== Agpat3 (1-Acylglycerol-3-phosphate O-acyltransferase 3, isoform E), Drosophila melanogaster ==

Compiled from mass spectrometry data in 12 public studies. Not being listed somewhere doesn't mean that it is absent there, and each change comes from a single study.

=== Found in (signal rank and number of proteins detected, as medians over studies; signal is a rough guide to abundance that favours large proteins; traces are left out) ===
- flight muscle: rank 490 of 2200 (1 study)
- whole body: rank 730 of 4300 (2 studies, 730 to 740)
- midgut: rank 570 of 1900 (2 studies, 360 to 780)
- larva: rank 970 of 5100 (2 studies, 830 to 1100)
- head: rank 1100 of 5100 (2 studies, 820 to 1400)
- prepupa: rank 1600 of 6900 (1 study)
- testis: rank 2400 of 5700 (1 study)

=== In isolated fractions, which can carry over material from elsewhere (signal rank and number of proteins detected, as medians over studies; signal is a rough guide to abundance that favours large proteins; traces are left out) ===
- L2-4 cells, membranes: rank 460 of 3900 (1 study)
- L2-4 cells, final pellet: rank 490 of 3300 (1 study)
- L2-4 cells, soluble nuclear extract: rank 730 of 3800 (1 study)

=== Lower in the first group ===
- P. entomophila infection (16 h) vs uninfected — dissected guts of adult female Drosophila melanogaster — 1.5× (n=5)

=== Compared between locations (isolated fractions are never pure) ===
- jump muscle vs flight muscle — Drosophila melanogaster — 1.8× lower (n=2)